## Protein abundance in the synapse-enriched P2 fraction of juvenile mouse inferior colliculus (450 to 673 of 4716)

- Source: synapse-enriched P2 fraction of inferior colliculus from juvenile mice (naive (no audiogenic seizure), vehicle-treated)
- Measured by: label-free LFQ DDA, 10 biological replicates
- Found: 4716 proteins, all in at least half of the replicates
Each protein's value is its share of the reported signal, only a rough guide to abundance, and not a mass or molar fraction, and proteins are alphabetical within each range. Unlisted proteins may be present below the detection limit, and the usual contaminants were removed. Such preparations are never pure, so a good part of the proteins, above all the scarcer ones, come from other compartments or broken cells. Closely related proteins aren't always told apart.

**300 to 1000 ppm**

| symbol | annotated in |
| --- | --- |
| Abhd4 |  |
| Add1 | cytoplasm and cytoskeleton |
| Akap7 | nucleus and cytoplasm |
| Aldh2 | mitochondrion |
| Anks1b | cytoplasm and nucleus |
| Apoo | mitochondrion and endoplasmic reticulum |
| Aqp4 | cell membrane and basolateral cell membrane |
| Atp2b1 | cell membrane and basolateral cell membrane |
| Atp5mj | mitochondrion |
| Atp6v1d | membrane and cytoplasmic vesicle |
| Bcan | secreted and extracellular space |
| Cadps | synapse and cytoplasmic vesicle |
| Caprin1 | cytoplasm and cytoplasmic ribonucleoprotein granule |
| Capzb | cytoplasm and cytoskeleton |
| Cbr1 | cytoplasm |
| Cct4 | cytoplasm and melanosome |
| Cct5 | cytoplasm and cytoskeleton |
| Cct7 | cytoplasm |
| Cct8 | cytoplasm and cytoskeleton |
| Cd200 | cell membrane |
| Cmpk1 | nucleus and cytoplasm |
| Copb2 | cytoplasm and cytosol |
| Coro1c | cell membrane and cell projection |
| Cotl1 | cytoplasm and cytoskeleton |
| Cplx1 | cytoplasm and cytosol |
| Ctbp1 | cytoplasm and nucleus |
| Ctnna2 | cell membrane and cytoplasm |
| Ctsb | lysosome and melanosome |
| Dctn2 | cytoplasm and cytoskeleton |
| Dlst | mitochondrion and nucleus |
| Dnah2 | cytoplasm and cytoskeleton |
| Dnm1l | cytoplasm and cytosol |
| Dpysl4 | cytoplasm |
| Elavl2 |  |
| Etfa | mitochondrion |
| Fasn | cytoplasm and melanosome |
| Fis1 | mitochondrion and peroxisome |
| Fscn1 | cytoplasm and cytosol |
| G3bp2 | cytoplasm and stress granule |
| Glo1 |  |
| Gphn | postsynaptic cell membrane and cell membrane |
| Grn | secreted and lysosome |
| Hmgb1 | nucleus and cytoplasm |
| Hnrnpa2b1 | nucleus and nucleoplasm |
| Hnrnpul1 | nucleus |
| Hpcal1 | membrane |
| Hsd17b4 | peroxisome |
| Hspa12a | cytoplasm and nucleus |
| Kcnab2 | cytoplasm and membrane |
| Kcnj10 | membrane and basolateral cell membrane |
| Kgd4 | mitochondrion |
| Kras | cell membrane and endomembrane system |
| Lamp1 | lysosome and endosome membrane |
| Lgi1 | secreted and synapse |
| Lin7c | cell membrane and basolateral cell membrane |
| Lxn | cytoplasm |
| Map4 |  |
| Micos10 | mitochondrion |
| Mpdz | cell membrane and apical cell membrane |
| Mrpl46 | mitochondrion |
| Mtch2 | mitochondrion |
| Myh10 | cell projection and lamellipodium |
| Myo5a |  |
| Napa | cell membrane |
| Ncdn | cytoplasm and cytosol |
| Nceh1 | cell membrane and microsome |
| Ndufa13 | mitochondrion and nucleus |
| Ndufa2 | mitochondrion |
| Ndufa3 | mitochondrion |
| Ndufa6 | mitochondrion |
| Ndufb5 | mitochondrion |
| Ndufb9 | mitochondrion |
| Ndufc2 | mitochondrion |
| Ndufs6 | mitochondrion |
| Ndufv2 | mitochondrion |
| Necap1 | cytoplasmic vesicle and clathrin-coated vesicle membrane |
| Nefh | cytoplasm and cytoskeleton |
| Negr1 | cell membrane |
| Nfasc |  |
| Nipsnap2 | mitochondrion and cytoplasm |
| Npm1 | nucleus and nucleolus |
| Nrgn | cytoplasm and synapse |
| Omg | cell membrane |
| Opa1 | mitochondrion |
| P4hb | endoplasmic reticulum and melanosome |
| Pabpc1 | cytoplasm and stress granule |
| Pafah1b1 | cytoplasm and cytoskeleton |
| Pcbp1 | nucleus and cytoplasm |
| Pfn1 | cytoplasm and cytoskeleton |
| Pgm1 | cytoplasm |
| Pgrmc1 | microsome membrane and endoplasmic reticulum |
| Phb2 | mitochondrion and cytoplasm |
| Plec | cytoplasm and cytoskeleton |
| Prdx6 | cytoplasm and lysosome |
| Prkar2a | cytoplasm and cell membrane |
| Prkar2b | cytoplasm and cell membrane |
| Prkcb | cytoplasm and nucleus |
| Prps1 |  |
| Pygb |  |
| Rab10 | cytoplasmic vesicle membrane and Golgi |
| Rab35 | cell membrane and membrane |
| Rab3c | cell membrane |
| Rab4a | membrane and cytoplasm |
| Rab7a | cytoplasmic vesicle and phagosome membrane |
| Rack1 | cell membrane and cytoplasm |
| Ran | nucleus and cytoplasm |
| Rgs7 | cytoplasm and cytosol |
| Rpl18a | cytoplasm |
| Rpl22 | cytoplasm |
| Rpl24 | cytoplasm |
| Rpl35a | cytoplasm |
| Rpl36 | cytoplasm and cytosol |
| Rpl9 | cytoplasm |
| Rpn1 | endoplasmic reticulum |
| Rps12 | nucleus and nucleolus |
| Rps17 | cytoplasm and nucleus |
| Rps26 | cytoplasm and cytosol |
| Rps5 | cytoplasm and nucleus |
| S100a1 |  |
| Scp2 | cytoplasm and peroxisome |
| Scrn1 | cytoplasm |
| Sfpq | nucleus and cytoplasm |
| Sfxn3 | mitochondrion |
| Skp1 |  |
| Slc25a13 | mitochondrion |
| Slc25a18 | mitochondrion |
| Srp72 |  |
| Synj1 | cytoplasm and perinuclear region |
| Syt1 | cytoplasmic vesicle and secretory vesicle membrane |
| Tceal5 | nucleus |
| Tcp1 | cytoplasm and cytosol |
| Tecr | endoplasmic reticulum |
| Timm9 | mitochondrion |
| Tmod2 | cytoplasm and cytoskeleton |
| Uba1 | cytoplasm and mitochondrion |
| Vps35 | cytoplasm and membrane |
| Wdr1 | cytoplasm and cytoskeleton |

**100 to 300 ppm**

| symbol | annotated in |
| --- | --- |
| Aak1 | cell membrane and membrane |
| Acot13 | cytoplasm and cytosol |
| Acsbg1 | cytoplasm and cytoplasmic vesicle |
| Actr2 | cytoplasm and cytoskeleton |
| Actr3 | cytoplasm and cytoskeleton |
| Agap2 | cytoplasm and nucleus |
| Ahsa1 | cytoplasm and cytosol |
| Aldh6a1 | mitochondrion |
| Anxa5 |  |
| Anxa6 | cytoplasm and melanosome |
| Arl8a | late endosome membrane and lysosome |
| Arpc2 | cytoplasm and cytoskeleton |
| Bin1 | nucleus and cytoplasm |
| C1qbp | mitochondrion and nucleus |
| Cab39 | cytoplasm |
| Cand1 | cytoplasm and nucleus |
| Cask | nucleus and cytoplasm |
| Cct2 | cytoplasm |
| Cct3 | cytoplasm |
| Cdh13 | cell membrane and cytoplasm |
| Cnrip1 |  |
| Cntnap1 | membrane and cell junction |
| Coro1a | cytoplasm and cytoskeleton |
| Cox7a2l | mitochondrion |
| Cyb5b | mitochondrion |
| Dbn1 | cytoplasm and cell projection |
| Ddx1 | nucleus and cytoplasm |
| Dnm3 | cytoplasm and cytoskeleton |
| Dync1li1 | cytoplasm and chromosome |
| Dynlrb1 | cytoplasm and cytoskeleton |
| Eif4a1 | cytoplasm and perinuclear region |
| Erp29 | endoplasmic reticulum and melanosome |
| Etfb | mitochondrion |
| Fau | nucleus and cytoplasm |
| Fkbp3 | nucleus |
| Fxyd7 | cell membrane |
| Gad1 |  |
| Gls | mitochondrion and cytoplasm |
| Gmpr |  |
| Gnai1 | nucleus and cytoplasm |
| Gnas | cell membrane |
| Gsk3b | cytoplasm and nucleus |
| Gstm5 | cytoplasm |
| H1-0 | nucleus and chromosome |
| Hp1bp3 | nucleus and chromosome |
| Hspa4l | cytoplasm and nucleus |
| Mag | cell membrane and membrane raft |
| Maoa | mitochondrion |
| Map1lc3a | endomembrane system and cytoplasmic vesicle |
| Mapk1 | cytoplasm and cytoskeleton |
| Mapre2 | cytoplasm and cytoskeleton |
| Mog | membrane |
| Myl6 |  |
| Myo6 |  |
| Ndrg3 |  |
| Ndrg4 | cytoplasm and cytosol |
| Ndufb3 | mitochondrion |
| Ndufb6 | mitochondrion |
| Ndufb7 | mitochondrion |
| Ndufs5 | mitochondrion |
| Ogdhl |  |
| Pak1 |  |
| Pcca | mitochondrion |
| Pcdh17 |  |
| Pea15 | cytoplasm |
| Pfkp | cytoplasm |
| Phyhipl |  |
| Picalm | cell membrane and membrane |
| Ppib | endoplasmic reticulum and melanosome |
| Ppp2cb | cytoplasm and nucleus |
| Ptges3 | cytoplasm |
| Qdpr |  |
| Rab1b | cytoplasm and membrane |
| Rala | cell membrane and cleavage furrow |
| Rap2b | recycling endosome membrane |
| Rcn2 | endoplasmic reticulum |
| Rpl14 | cytoplasm |
| Rps27l |  |
| Septin2 | cytoplasm and cytoskeleton |
| Sfxn5 | mitochondrion |
| Sh3bgrl3 | cytoplasm and cytosol |
| Slc25a11 | mitochondrion |
| Slc25a23 | mitochondrion |
| Tpm1 |  |
| Usp5 | cytoplasm and stress granule |
| Vat1 | cytoplasm and mitochondrion |
| Vcpip1 | nucleus and cytoplasm |